# PLD3 (5'-3' exonuclease PLD3) in Macaca mulatta [F6W2K4]

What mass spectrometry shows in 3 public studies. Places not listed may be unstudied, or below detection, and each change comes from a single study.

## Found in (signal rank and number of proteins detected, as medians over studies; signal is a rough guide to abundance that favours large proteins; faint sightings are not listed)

  adrenal gland	no. 420 of 7100 (1 study)
  pituitary gland	no. 450 of 7200 (1 study)
  supramarginal gyrus	no. 650 of 6200 (1 study)
  superior temporal gyrus	no. 640 of 6000 (1 study)
  hippocampus	no. 730 of 5800 (1 study)
  cecum	no. 1100 of 6500 (1 study)
  hypothalamus	no. 1200 of 6100 (1 study)
  ileocecum	no. 1100 of 5300 (1 study)
  stomach	no. 1300 of 6600 (1 study)
  spleen	no. 1300 of 6400 (1 study)
  frontal pole	no. 1300 of 6000 (1 study)
  cerebrospinal fluid	no. 480 of 750 (1 study)
  duodenum	no. 1400 of 5900 (1 study)
  seminal plasma	no. 750 of 1600 (1 study)
  thyroid gland	no. 1300 of 5000 (1 study)
  skin of back	no. 1400 of 5300 (1 study)
  facial skin	no. 1300 of 3400 (1 study)
  pancreas	no. 1700 of 5300 (1 study)
  liver	no. 1900 of 4900 (1 study)
  aortic arch	no. 2100 of 4800 (1 study)
  thymus	no. 2500 of 6800 (1 study)
  heart	no. 1800 of 3300 (1 study)
  kidney	no. 2400 of 5900 (1 study)
  carotid artery	no. 2100 of 4500 (1 study)
  lung	no. 2500 of 6200 (1 study)
  uterus	no. 2300 of 4800 (1 study)
  ovary	no. 2700 of 4400 (1 study)
  fallopian tube	no. 3400 of 6400 (1 study)